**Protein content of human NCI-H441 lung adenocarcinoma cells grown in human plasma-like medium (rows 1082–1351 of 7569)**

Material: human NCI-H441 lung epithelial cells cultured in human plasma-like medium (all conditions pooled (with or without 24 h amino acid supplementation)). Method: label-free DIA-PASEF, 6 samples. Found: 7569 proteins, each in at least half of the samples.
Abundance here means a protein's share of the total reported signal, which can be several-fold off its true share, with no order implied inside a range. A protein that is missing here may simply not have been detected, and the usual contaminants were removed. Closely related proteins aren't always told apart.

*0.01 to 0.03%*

| gene | protein id | description |
| --- | --- | --- |
| ACTR1A | P61163 | Alpha-centractin |
| ADAR | P55265 | Double-stranded RNA-specific adenosine deaminase |
| ADGRF1 | Q5T601 | Adhesion G-protein coupled receptor F1 |
| AGPS | O00116 | Alkyldihydroxyacetonephosphate synthase, peroxisomal |
| AIMP1 | Q12904 | Aminoacyl tRNA synthase complex-interacting multifunctional protein 1 |
| AK3 | Q9UIJ7 | GTP:AMP phosphotransferase AK3, mitochondrial |
| ALDH3A2 | P51648 | Aldehyde dehydrogenase family 3 member A2 |
| AP2S1 | P53680 | AP-2 complex subunit sigma |
| ARHGEF16 | Q5VV41 | Rho guanine nucleotide exchange factor 16 |
| ARPC1B | O15143 | Actin-related protein 2/3 complex subunit 1B |
| ATP1B3 | P54709 | Sodium/potassium-transporting ATPase subunit beta-3 |
| BCLAF1 | Q9NYF8 | Bcl-2-associated transcription factor 1 |
| BOLA2 | Q9H3K6 | BolA-like protein 2 |
| BTF3L4 | Q96K17 | Transcription factor BTF3 homolog 4 |
| BUD31 | P41223 | Protein BUD31 homolog |
| BZW2 | Q9Y6E2 | eIF5-mimic protein 1 |
| C11orf54 | Q9H0W9 | Ester hydrolase C11orf54 |
| CAD | P27708 | Multifunctional protein CAD |
| CALB2 | P22676 | Calretinin |
| CAMK2D | Q13557 | Calcium/calmodulin-dependent protein kinase type II subunit delta |
| CASP8 | Q14790 | Caspase-8 |
| CAVIN1 | Q6NZI2 | Caveolae-associated protein 1 |
| CBR1 | P16152 | Carbonyl reductase [NADPH] 1 |
| CCAR2 | Q8N163 | Cell cycle and apoptosis regulator protein 2 |
| CD9 | P21926 | CD9 antigen |
| CHCHD3 | Q9NX63 | MICOS complex subunit MIC19 |
| CHMP5 | Q9NZZ3 | Charged multivesicular body protein 5 |
| CHP1 | Q99653 | Calcineurin B homologous protein 1 |
| CIRBP | Q14011 | Cold-inducible RNA-binding protein |
| CLNS1A | P54105 | Methylosome subunit pICln |
| CLTA | P09496 | Clathrin light chain A |
| CLTB | P09497 | Clathrin light chain B |
| CLUH | O75153 | Clustered mitochondria protein homolog |
| COPS4 | Q9BT78 | COP9 signalosome complex subunit 4 |
| COTL1 | Q14019 | Coactosin-like protein |
| COX6B1 | P14854 | Cytochrome c oxidase subunit 6B1 |
| COX7A2 | P14406 | Cytochrome c oxidase subunit 7A2, mitochondrial |
| CPD | O75976 | Carboxypeptidase D |
| CPSF1 | Q10570 | Cleavage and polyadenylation specificity factor subunit 1 |
| CPT1A | P50416 | Carnitine O-palmitoyltransferase 1, liver isoform |
| CSNK2A1 | P68400 | Casein kinase II subunit alpha |
| CSRP1 | P21291 | Cysteine and glycine-rich protein 1 |
| CTNNB1 | P35222 | Catenin beta-1 |
| CTSS | P25774 | Cathepsin S |
| CTSZ | Q9UBR2 | Cathepsin Z |
| CYC1 | P08574 | Cytochrome c1, heme protein, mitochondrial |
| DBN1 | Q16643 | Drebrin |
| DDX18 | Q9NVP1 | ATP-dependent RNA helicase DDX18 |
| DDX19B | Q9UMR2 | ATP-dependent RNA helicase DDX19B |
| DDX47 | Q9H0S4 | Probable ATP-dependent RNA helicase DDX47 |
| DHCR7 | Q9UBM7 | 7-dehydrocholesterol reductase |
| DKC1 | O60832 | H/ACA ribonucleoprotein complex subunit DKC1 |
| DNAJA1 | P31689 | DnaJ homolog subfamily A member 1 |
| DNAJC8 | O75937 | DnaJ homolog subfamily C member 8 |
| DNM1L | O00429 | Dynamin-1-like protein |
| DPYSL2 | Q16555 | Dihydropyrimidinase-related protein 2 |
| DRG1 | Q9Y295 | Developmentally-regulated GTP-binding protein 1 |
| DYNC1LI2 | O43237 | Cytoplasmic dynein 1 light intermediate chain 2 |
| ECHS1 | P30084 | Enoyl-CoA hydratase, mitochondrial |
| EFHD2 | Q96C19 | EF-hand domain-containing protein D2 |
| EHD4 | Q9H223 | EH domain-containing protein 4 |
| EIF1AX | P47813 | Eukaryotic translation initiation factor 1A, X-chromosomal |
| EIF1B | O60739 | Eukaryotic translation initiation factor 1b |
| EIF2A | Q9BY44 | Eukaryotic translation initiation factor 2A |
| EIF2B3 | Q9NR50 | Translation initiation factor eIF2B subunit gamma |
| EIF3M | Q7L2H7 | Eukaryotic translation initiation factor 3 subunit M |
| EMC1 | Q8N766 | ER membrane protein complex subunit 1 |
| EMG1 | Q92979 | Ribosomal RNA small subunit methyltransferase NEP1 |
| ENO2 | P09104 | Gamma-enolase |
| EPB41L1 | Q9H4G0 | Band 4.1-like protein 1 |
| ERLIN2 | O94905 | Erlin-2 |
| ERMP1 | Q7Z2K6 | Endoplasmic reticulum metallopeptidase 1 |
| FAM120A | Q9NZB2 | Constitutive coactivator of PPAR-gamma-like protein 1 |
| FAM98B | Q52LJ0 | Protein FAM98B |
| FHL2 | Q14192 | Four and a half LIM domains protein 2 |
| FIS1 | Q9Y3D6 | Mitochondrial fission 1 protein |
| FLOT1 | O75955 | Flotillin-1 |
| FLOT2 | Q14254 | Flotillin-2 |
| FTH1 | P02794 | Ferritin heavy chain |
| G3BP2 | Q9UN86 | Ras GTPase-activating protein-binding protein 2 |
| GALE | Q14376 | UDP-glucose 4-epimerase |
| GALNT3 | Q14435 | Polypeptide N-acetylgalactosaminyltransferase 3 |
| GBE1 | Q04446 | 1,4-alpha-glucan-branching enzyme |
| GCA | P28676 | Grancalcin |
| GCSH | P23434 | Glycine cleavage system H protein, mitochondrial |
| GFM1 | Q96RP9 | Elongation factor G, mitochondrial |
| GLUL | P15104 | Glutamine synthetase |
| GMPPB | Q9Y5P6 | Mannose-1-phosphate guanylyltransferase catalytic subunit beta |
| GNA11 | P29992 | Guanine nucleotide-binding protein subunit alpha-11 |
| GNL3 | Q9BVP2 | Guanine nucleotide-binding protein-like 3 |
| GPS1 | Q13098 | COP9 signalosome complex subunit 1 |
| GPX1 | P07203 | Glutathione peroxidase 1 |
| GSS | P48637 | Glutathione synthetase |
| GTF3C1 | Q12789 | General transcription factor 3C polypeptide 1 |
| GTPBP4 | Q9BZE4 | GTP-binding protein 4 |
| HACD3 | Q9P035 | Very-long-chain (3R)-3-hydroxyacyl-CoA dehydratase 3 |
| HAT1 | O14929 | Histone acetyltransferase type B catalytic subunit |
| HEATR1 | Q9H583 | HEAT repeat-containing protein 1 |
| HIBADH | P31937 | 3-hydroxyisobutyrate dehydrogenase, mitochondrial |
| HINT1 | P49773 | Adenosine 5'-monophosphoramidase HINT1 |
| HINT2 | Q9BX68 | Adenosine 5'-monophosphoramidase HINT2 |
| HLA-C | P10321 | HLA class I histocompatibility antigen, C alpha chain |
| HMGN2 | P05204 | Non-histone chromosomal protein HMG-17 |
| HPCAL1 | P37235 | Hippocalcin-like protein 1 |
| HSD17B11 | Q8NBQ5 | Estradiol 17-beta-dehydrogenase 11 |
| IDH2 | P48735 | Isocitrate dehydrogenase [NADP], mitochondrial |
| IDH3A | P50213 | Isocitrate dehydrogenase [NAD] subunit alpha, mitochondrial |
| IFI16 | Q16666 | Gamma-interferon-inducible protein 16 |
| IPO9 | Q96P70 | Importin-9 |
| ISOC1 | Q96CN7 | Isochorismatase domain-containing protein 1 |
| ITGA2 | P17301 | Integrin alpha-2 |
| KTN1 | Q86UP2 | Kinectin |
| LAMB3 | Q13751 | Laminin subunit beta-3 |
| LAMTOR3 | Q9UHA4 | Ragulator complex protein LAMTOR3 |
| LARP1 | Q6PKG0 | La-related protein 1 |
| LBR | Q14739 | Delta(14)-sterol reductase LBR |
| LETM1 | O95202 | Mitochondrial proton/calcium exchanger protein |
| LSM12 | Q3MHD2 | Protein LSM12 |
| LSM6 | P62312 | U6 snRNA-associated Sm-like protein LSm6 |
| MAGED2 | Q9UNF1 | Melanoma-associated antigen D2 |
| MAP2K1 | Q02750 | Dual specificity mitogen-activated protein kinase kinase 1 |
| MAPK1 | P28482 | Mitogen-activated protein kinase 1 |
| ME2 | P23368 | NAD-dependent malic enzyme, mitochondrial |
| MGST3 | O14880 | Glutathione S-transferase 3, mitochondrial |
| MKI67 | P46013 | Proliferation marker protein Ki-67 |
| MOB4 | Q9Y3A3 | MOB-like protein phocein |
| MRPL1 | Q9BYD6 | Large ribosomal subunit protein uL1m |
| MRPL15 | Q9P015 | Large ribosomal subunit protein uL15m |
| MRPL3 | P09001 | Large ribosomal subunit protein uL3m |
| MRPL40 | Q9NQ50 | Large ribosomal subunit protein mL40 |
| MRPL50 | Q8N5N7 | Large ribosomal subunit protein mL50 |
| MRPL57 | Q9BQC6 | Large ribosomal subunit protein mL63 |
| MRPS23 | Q9Y3D9 | Small ribosomal subunit protein mS23 |
| MTA2 | O94776 | Metastasis-associated protein MTA2 |
| MTHFD2 | P13995 | Bifunctional methylenetetrahydrofolate dehydrogenase/cyclohydrolase, mitochondrial |
| MTPN | P58546 | Myotrophin |
| MTREX | P42285 | Exosome RNA helicase MTR4 |
| MYBBP1A | Q9BQG0 | Myb-binding protein 1A |
| MYG1 | Q9HB07 | MYG1 exonuclease |
| MYLK | Q15746 | Myosin light chain kinase, smooth muscle |
| NAA25 | Q14CX7 | N-alpha-acetyltransferase 25, NatB auxiliary subunit |
| NAXE | Q8NCW5 | NAD(P)H-hydrate epimerase |
| NDUFA10 | O95299 | NADH dehydrogenase [ubiquinone] 1 alpha subcomplex subunit 10, mitochondrial |
| NDUFA8 | P51970 | NADH dehydrogenase [ubiquinone] 1 alpha subcomplex subunit 8 |
| NDUFA9 | Q16795 | NADH dehydrogenase [ubiquinone] 1 alpha subcomplex subunit 9, mitochondrial |
| NDUFB10 | O96000 | NADH dehydrogenase [ubiquinone] 1 beta subcomplex subunit 10 |
| NDUFS1 | P28331 | NADH-ubiquinone oxidoreductase 75 kDa subunit, mitochondrial |
| NDUFS2 | O75306 | NADH dehydrogenase [ubiquinone] iron-sulfur protein 2, mitochondrial |
| NDUFS8 | O00217 | NADH dehydrogenase [ubiquinone] iron-sulfur protein 8, mitochondrial |
| NEDD8 | Q15843 | Ubiquitin-like protein NEDD8 |
| NIPSNAP1 | Q9BPW8 | Protein NipSnap homolog 1 |
| NIPSNAP2 | O75323 | Protein NipSnap homolog 2 |
| NIT2 | Q9NQR4 | Omega-amidase NIT2 |
| NPM3 | O75607 | Nucleoplasmin-3 |
| NT5C2 | P49902 | Cytosolic purine 5'-nucleotidase |
| NUCB2 | P80303 | Nucleobindin-2 |
| NUP210 | Q8TEM1 | Nuclear pore membrane glycoprotein 210 |
| OAS3 | Q9Y6K5 | 2'-5'-oligoadenylate synthase 3 |
| OXSR1 | O95747 | Serine/threonine-protein kinase OSR1 |
| P4HA1 | P13674 | Prolyl 4-hydroxylase subunit alpha-1 |
| PAK1 | Q13153 | Serine/threonine-protein kinase PAK 1 |
| PAK2 | Q13177 | Serine/threonine-protein kinase PAK 2 |
| PAPSS2 | O95340 | Bifunctional 3'-phosphoadenosine 5'-phosphosulfate synthase 2 |
| PARP4 | Q9UKK3 | Protein mono-ADP-ribosyltransferase PARP4 |
| PCNP | Q8WW12 | PEST proteolytic signal-containing nuclear protein |
| PCYT1A | P49585 | Choline-phosphate cytidylyltransferase A |
| PDHB | P11177 | Pyruvate dehydrogenase E1 component subunit beta, mitochondrial |
| PDLIM5 | Q96HC4 | PDZ and LIM domain protein 5 |
| PES1 | O00541 | Pescadillo homolog |
| PFAS | O15067 | Phosphoribosylformylglycinamidine synthase |
| PFN2 | P35080 | Profilin-2 |
| PITPNB | P48739 | Phosphatidylinositol transfer protein beta isoform |
| PLGRKT | Q9HBL7 | Plasminogen receptor (KT) |
| PLIN2 | Q99541 | Perilipin-2 |
| PLOD2 | O00469 | Procollagen-lysine,2-oxoglutarate 5-dioxygenase 2 |
| PLP2 | Q04941 | Proteolipid protein 2 |
| PPL | O60437 | Periplakin |
| PPP2R2A | P63151 | Serine/threonine-protein phosphatase 2A 55 kDa regulatory subunit B alpha isoform |
| PREP | P48147 | Prolyl endopeptidase |
| PRPF6 | O94906 | Pre-mRNA-processing factor 6 |
| PSIP1 | O75475 | PC4 and SFRS1-interacting protein |
| PSMB4 | P28070 | Proteasome subunit beta type-4 |
| PSMB5 | P28074 | Proteasome subunit beta type-5 |
| PSMB8 | P28062 | Proteasome subunit beta type-8 |
| PSMC5 | P62195 | 26S proteasome regulatory subunit 8 |
| PSMD4 | P55036 | 26S proteasome non-ATPase regulatory subunit 4 |
| PSMD5 | Q16401 | 26S proteasome non-ATPase regulatory subunit 5 |
| PSMD7 | P51665 | 26S proteasome non-ATPase regulatory subunit 7 |
| PSME3 | P61289 | Proteasome activator complex subunit 3 |
| PTBP3 | O95758 | Polypyrimidine tract-binding protein 3 |
| PUS1 | Q9Y606 | Pseudouridylate synthase 1 homolog |
| PUS7 | Q96PZ0 | Pseudouridylate synthase 7 homolog |
| QARS1 | P47897 | Glutamine--tRNA ligase |
| RAB18 | Q9NP72 | Ras-related protein Rab-18 |
| RAB21 | Q9UL25 | Ras-related protein Rab-21 |
| RAB27A | P51159 | Ras-related protein Rab-27A |
| RAB27B | O00194 | Ras-related protein Rab-27B |
| RANGAP1 | P46060 | Ran GTPase-activating protein 1 |
| RAP2B | P61225 | Ras-related protein Rap-2b |
| RBM47 | A0AV96 | RNA-binding protein 47 |
| RDH11 | Q8TC12 | Retinol dehydrogenase 11 |
| RELA | Q04206 | Transcription factor p65 |
| RPA2 | P15927 | Replication protein A 32 kDa subunit |
| RRM2 | P31350 | Ribonucleoside-diphosphate reductase subunit M2 |
| S100A4 | P26447 | Protein S100-A4 |
| SAFB2 | Q14151 | Scaffold attachment factor B2 |
| SAP18 | O00422 | Histone deacetylase complex subunit SAP18 |
| SARNP | P82979 | SAP domain-containing ribonucleoprotein |
| SART3 | Q15020 | Spliceosome associated factor 3, U4/U6 recycling protein |
| SDF2L1 | Q9HCN8 | Stromal cell-derived factor 2-like protein 1 |
| SEC13 | P55735 | Protein SEC13 homolog |
| SEC22B | O75396 | Vesicle-trafficking protein SEC22b |
| SEPTIN11 | Q9NVA2 | Septin-11 |
| SERPINB5 | P36952 | Serpin B5 |
| SF3A1 | Q15459 | Splicing factor 3A subunit 1 |
| SF3A3 | Q12874 | Splicing factor 3A subunit 3 |
| SF3B4 | Q15427 | Splicing factor 3B subunit 4 |
| SFXN3 | Q9BWM7 | Sideroflexin-3 |
| SGTA | O43765 | Small glutamine-rich tetratricopeptide repeat-containing protein alpha |
| SH3GL1 | Q99961 | Endophilin-A2 |
| SH3KBP1 | Q96B97 | SH3 domain-containing kinase-binding protein 1 |
| SLC25A1 | P53007 | Tricarboxylate transport protein, mitochondrial |
| SLC25A10 | Q9UBX3 | Mitochondrial dicarboxylate carrier |
| SMARCA5 | O60264 | SWI/SNF-related matrix-associated actin-dependent regulator of chromatin subfamily A member 5 |
| SMC1A | Q14683 | Structural maintenance of chromosomes protein 1A |
| SNRPA | P09012 | U1 small nuclear ribonucleoprotein A |
| SNX5 | Q9Y5X3 | Sorting nexin-5 |
| SORD | Q00796 | Sorbitol dehydrogenase |
| SPATS2L | Q9NUQ6 | SPATS2-like protein |
| SPCS3 | P61009 | Signal peptidase complex subunit 3 |
| SPTBN1 | Q01082 | Spectrin beta chain, non-erythrocytic 1 |
| SRP54 | P61011 | Signal recognition particle subunit SRP54 |
| SRP72 | O76094 | Signal recognition particle subunit SRP72 |
| SRRM2 | Q9UQ35 | Serine/arginine repetitive matrix protein 2 |
| STAU1 | O95793 | Double-stranded RNA-binding protein Staufen homolog 1 |
| STIM1 | Q13586 | Stromal interaction molecule 1 |
| STK26 | Q9P289 | Serine/threonine-protein kinase 26 |
| SUGT1 | Q9Y2Z0 | Protein SGT1 homolog |
| TACSTD2 | P09758 | Tumor-associated calcium signal transducer 2 |
| TIAL1 | Q01085 | Nucleolysin TIAR |
| TIMM44 | O43615 | Mitochondrial import inner membrane translocase subunit TIM44 |
| TJP1 | Q07157 | Tight junction protein 1 |
| TLCD1 | Q96CP7 | TLC domain-containing protein 1 |
| TMED5 | Q9Y3A6 | Transmembrane emp24 domain-containing protein 5 |
| TNPO3 | Q9Y5L0 | Transportin-3 |
| TOM1L1 | O75674 | TOM1-like protein 1 |
| TOMM34 | Q15785 | Mitochondrial import receptor subunit TOM34 |
| TOMM40 | O96008 | Mitochondrial import receptor subunit TOM40 homolog |
| TPR | P12270 | Nucleoprotein TPR |
| TRA2A | Q13595 | Transformer-2 protein homolog alpha |
| TRAM1 | Q15629 | Translocating chain-associated membrane protein 1 |
| TRMT112 | Q9UI30 | Multifunctional methyltransferase subunit TRM112-like protein |
| TSR1 | Q2NL82 | Pre-rRNA-processing protein TSR1 homolog |
| TXNL1 | O43396 | Thioredoxin-like protein 1 |
| U2SURP | O15042 | U2 snRNP-associated SURP motif-containing protein |
| UBA6 | A0AVT1 | Ubiquitin-like modifier-activating enzyme 6 |
| UBE2E2 | Q96LR5 | Ubiquitin-conjugating enzyme E2 E2 |
| UBR4 | Q5T4S7 | E3 ubiquitin-protein ligase UBR4 |
| UBTF | P17480 | Nucleolar transcription factor 1 |
| UBXN1 | Q04323 | UBX domain-containing protein 1 |
| UCHL5 | Q9Y5K5 | Ubiquitin carboxyl-terminal hydrolase isozyme L5 |
| UMPS | P11172 | Uridine 5'-monophosphate synthase |
| UQCRB | P14927 | Cytochrome b-c1 complex subunit 7 |
| UQCRC1 | P31930 | Cytochrome b-c1 complex subunit 1, mitochondrial |
| UQCRQ | O14949 | Cytochrome b-c1 complex subunit 8 |
| VAMP3 | Q15836 | Vesicle-associated membrane protein 3 |
| VKORC1 | Q9BQB6 | Vitamin K epoxide reductase complex subunit 1 |
| VKORC1L1 | Q8N0U8 | Vitamin K epoxide reductase complex subunit 1-like protein 1 |
| VMA21 | Q3ZAQ7 | Vacuolar ATPase assembly integral membrane protein VMA21 |
| XPO1 | O14980 | Exportin-1 |